Title: MXA21.17 Bifunctional inhibitor/lipid-transfer protein/seed storage 2S albumin superfamily protein in Arabidopsis thaliana [Q9FF39]

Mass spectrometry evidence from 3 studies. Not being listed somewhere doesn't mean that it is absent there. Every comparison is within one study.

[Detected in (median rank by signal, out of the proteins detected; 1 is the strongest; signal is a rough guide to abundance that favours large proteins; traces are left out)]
- seed [no. 580 of 4600 (2 studies, 360 to 810)]

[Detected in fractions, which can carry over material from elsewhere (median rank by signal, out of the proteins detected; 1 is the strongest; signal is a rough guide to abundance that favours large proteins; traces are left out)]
- seed, polysomes [no. 250 of 5300 (1 study)]
- seed, monosomes [no. 740 of 6300 (1 study)]

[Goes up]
- Cvi-0 vs Col-0, imbibed seeds, monosomal fraction — seeds of Arabidopsis thaliana accession Cvi-0 vs seeds of Arabidopsis thaliana accession Col-0 — 3.2× (n=3)

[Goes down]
- 48 h vs 26 h after imbibition — seeds of Arabidopsis thaliana Col-0 — 3.5× (n=3)
- 72 h vs 48 h after imbibition — seeds of Arabidopsis thaliana Col-0 — 1.6× (n=3)
- imbibed (48 h) vs after-ripened seeds, monosomal fraction — seeds of Arabidopsis thaliana accession Col-0 — 5× (n=3)
- imbibed (48 h) vs after-ripened seeds, monosomal fraction — seeds of Arabidopsis thaliana accession Cvi-0 — 11× (n=3)